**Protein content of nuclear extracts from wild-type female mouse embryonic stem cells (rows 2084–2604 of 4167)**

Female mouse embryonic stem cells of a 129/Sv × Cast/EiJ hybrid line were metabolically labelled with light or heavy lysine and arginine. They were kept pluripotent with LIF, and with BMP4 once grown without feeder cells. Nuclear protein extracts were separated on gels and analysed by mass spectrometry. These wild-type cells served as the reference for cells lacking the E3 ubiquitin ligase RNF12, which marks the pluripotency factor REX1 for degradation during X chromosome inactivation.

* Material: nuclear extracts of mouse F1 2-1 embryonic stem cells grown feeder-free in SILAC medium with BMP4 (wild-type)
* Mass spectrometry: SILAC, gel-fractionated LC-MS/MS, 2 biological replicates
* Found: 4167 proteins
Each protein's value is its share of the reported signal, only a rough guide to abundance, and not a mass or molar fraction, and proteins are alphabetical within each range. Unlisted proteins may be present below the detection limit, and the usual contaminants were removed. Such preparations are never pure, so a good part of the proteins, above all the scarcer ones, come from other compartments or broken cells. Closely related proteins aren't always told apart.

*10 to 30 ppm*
* Abhd10
* Abi1
* Acadl
* Acyp1
* Ada
* Adissp
* Adprs
* Aga
* Agfg1
* Ago2
* Ahcyl1
* Akap17b
* Akr7a2
* Aldh4a1
* Ampd2
* Anapc2
* Arfgef2
* Arid3b
* Asah1
* Asf1a
* Asf1b
* Atm
* Atp5f1c
* Atp6ap2
* Bag1
* Brms1l
* Bsg
* Calu
* Carmil1
* Cat
* Ccnk
* Cd2ap
* Cd2bp2
* Cdc123
* Cdc34
* Cdc42bpb
* Cenpv
* Cfdp1
* Chd1l
* Chd2
* Chek2
* Chmp3
* Cmas
* Cnot10
* Cnot7
* Cnpy4
* Commd10
* Commd7
* Cox4i1
* Cpox
* Crabp1
* Creg1
* Crocc
* Csrp2
* Cstf2t
* Ctbp1
* Ctps2
* Ctsa
* Ctsl
* Cyfip2
* D1Pas1
* Dbt
* Dcaf8
* Dctd
* Dctpp1
* Ddi2
* Ddost
* Ddx20
* Ddx24
* Ddx41
* Ddx54
* Dhps
* Diaph2
* Dlgap5
* Dna2
* Dnaaf10
* Dnajc10
* Dnmt3l
* Dohh
* Dppa4
* Dpysl3
* Edrf1
* Efl1
* Ehmt1
* Emd
* Endog
* Enox1
* Epha2
* Ercc1
* Ercc3
* Erp44
* Esrra
* Exoc1
* Exosc9
* F11r
* Fadd
* Faim
* Fam169a
* Fam3c
* Fbxo15
* Fnbp1l
* Fnbp4
* Gabpa
* Gatd3
* Gbf1
* Gcat
* Gclc
* Gga3
* Gins3
* Gins4
* Git1
* Glg1
* Glrx5
* Gm6871
* Gna11
* Gnl1
* Golgb1
* Gtf2b
* Hadhb
* Haus4
* Haus6
* Hbs1l
* Heatr5b
* Hexa
* Hgh1
* Hint2
* Hs1bp3
* Htra2
* Iah1
* Ifitm3
* Igf2r
* Ilkap
* Imp3
* Impdh1
* Ints12
* Ints4
* Ints6
* Ints7
* Ints9
* Iqgap2
* Itga6
* Jup
* Kcmf1
* Kdm3a
* Kif2a
* Kri1
* L3mbtl2
* Lamtor1
* Lcmt1
* Lin7c
* Lmo7
* Lrp1b
* Lsm1
* Lsm14b
* Lypla2
* Lzic
* Mad1l1
* Map1a
* Map2k2
* Map2k3
* Mapk14
* Mecp2
* Mecr
* Med21
* Mettl5
* Mlf2
* Mlh1
* Mnd1
* Mrgbp
* Mrpl4
* Mrps2
* Mrps23
* Mrps27
* Mrrf
* Msi2
* Mtf2
* Mzt2
* N4bp2
* Naa40
* Nanp
* Ncbp2
* Ncor2
* Necap2
* Nid2
* Nisch
* Noc3l
* Nol10
* Nqo1
* Nsmce3
* Nubpl
* Nudt1
* Nufip2
* Nup37
* Nxn
* Pacsin2
* Pakap
* Pc
* Pcm1
* Pcnt
* Pex19
* Phc1
* Phf11
* Pip4k2c
* Plcd1
* Pmm2
* Pmvk
* Pnpt1
* Poldip2
* Pole2
* Pole3
* Polr3b
* Ppie
* Ppip5k2
* Ppp1r14a
* Ppp1r14b
* Prkag1
* Prkar2a
* Prpf3
* Prss3b
* Psmd10
* Psme3ip1
* Psmg2
* Ptbp2
* Ptk7
* Ptma
* Ptprf
* Pwp2
* Pygb
* QNG1
* Qser1
* Rab1b
* Rab3gap2
* Rab4a
* Rbm12
* Rbm27
* Rbm34
* Rbx1
* Rcl1
* Rexo2
* Rfx1
* Rhoc
* Ric8a
* Riox2
* Rock2
* Rpap3
* Rpn1
* Rpp25
* Rpp38
* Rpp40
* Rps6ka3
* Rrs1
* Rsrc2
* RtcA
* Rwdd1
* Scaf8
* Scamp3
* Scml2
* Sdhaf2
* Sec11a
* Sec22b
* Selenof
* Setd3
* Sf3b5
* Sfr1
* Sgo2a
* Shoc2
* Shroom2
* Ska2
* Skt
* Slc16a1
* Slc7a3
* Slx9
* Smarcd2
* Smc6
* Smyd3
* Spc24
* Spen
* Spryd4
* Srfbp1
* Ssr4
* Stag2
* Stat3
* Stub1
* Suds3
* Sugp1
* Sumf2
* Supt4h1b/Supt4h1a
* Surf4
* Tacc3
* Taf5
* Tanc1
* Tango6
* Tbl1x
* Tbl3
* Tdp2
* Tecr
* Tefm
* Tet2
* Tia1
* Tma7
* Tmem165
* Tmod3
* Tnks1bp1
* Trappc11
* Trip10
* Trmt1
* Trmt1l
* Tut4
* Txlng
* Txndc9
* Uba5
* Ube2a
* Ube3c
* Ubl7
* Ubqln1
* Ubr1
* Ufd1
* Unc119b
* Usf1
* Usp26
* Usp4
* Utp6
* Vps28
* Wdr11
* Wdr89
* Wdtc1
* Xpo6
* Xrn1
* Yars2
* Yeats4
* Ythdf2
* Zc3h11a
* Zfp36l1
* Zmym3
* Znf512
* Znf622
* Znf706
* Zng1
* Zranb3

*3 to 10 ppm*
* Abcf3
* Acss1
* Actn3
* Actr10
* Actr5
* Adar
* Ahnak2
* Akap11
* Anapc16
* Ankrd28
* Anxa4
* Arfip1
* Arhgef1
* Arhgef2
* Arid4a
* Atp2b1/Atp2b4
* Atp5pd
* Baz1b
* Baz2b
* Brk1
* Carhsp1
* Carnmt1
* Cdkn2aipnl
* Celsr2
* Chaf1a
* Chaf1b
* Chchd10
* Chek1
* Chlsn
* Ciao2b
* Cip2a
* Cit
* Clint1
* Crlf3
* Csnk1e
* Cst3
* Cyb5a
* Dbi
* Dnajb1
* Dnttip1
* Drosha
* Dusp12
* Dynll2
* Edc3
* Ehmt2
* Eif3j2
* Ephx2
* Esf1
* Exoc5
* Fbxo2
* Flad1
* Focad
* Fryl
* Fth1
* Ftsj1
* Fxyd6
* Gemin6
* Gemin7
* Gipc1
* Gnl2
* Gpkow
* Gprasp2
* Grk2/Grk3
* Grk6/Grk5
* Gtf3c3
* Hmga2
* Hmox1
* Ints11
* Ivd
* Kazn
* Klf5
* Leng8
* Map1lc3a
* Map3k4
* Map4k4
* Mapre2
* Med11
* Med14
* Med23
* Med4
* Memo1
* Mettl3
* Mmut
* Mphosph6
* Mrpl14
* Mrpl19
* Mrpl28
* Mrpl39
* Mrps22
* Mtm1
* Mtx2
* Myo5a
* Myof
* Naa38
* Ncapg2
* Ndrg2
* Ndufa4
* Nfyb
* Nob1
* Nrde2
* Nt5c2
* Ntan1
* Ntpcr
* Nucks1
* Nudt2
* Nup50
* Ogfod1
* Otud4
* Otud6a
* Pcyt1b
* Pdpk1
* Peg3
* Phf6
* Pias4
* Pik3r4
* Plekhf2
* Pls1
* Polr1f
* Pop5
* Prmt3
* Prorsd1
* Psmc3ip
* Ptpn6
* Pum3
* Pwp1
* Pxn
* Pycr1
* Q5EBG8 – Uncharacterized protein C1orf50 homolog
* Rab35
* Rab5b
* Rad51
* Rad54l2
* Rai14
* Ranbp9
* Rangrf
* Rasa1
* Raver1
* Relch
* Rest
* Rnf20
* Scaf11
* Sec23ip
* Serpinb9b
* Shprh
* Smtnl2
* Snx1
* Snx6
* Spata1
* Srgap2
* Sri
* Srsf4
* Steep1
* Swap70
* Timm8b
* Tomm20
* Tomm22
* Tox4
* Tpm1
* Tprkb
* Trappc1
* Trappc2l
* Ttc27
* Ttc39b
* Ttc4
* Ttc5
* Tubgcp2
* Ube2g1
* Ubr3
* Ufc1
* Utp18
* Utrn
* Vamp7
* Vasp
* Wdr73
* Xab2
* Ythdc1
* Zbtb8os
* Zc3h4
* Zdbf2
* Zfand1
* Zfp42
* Znf219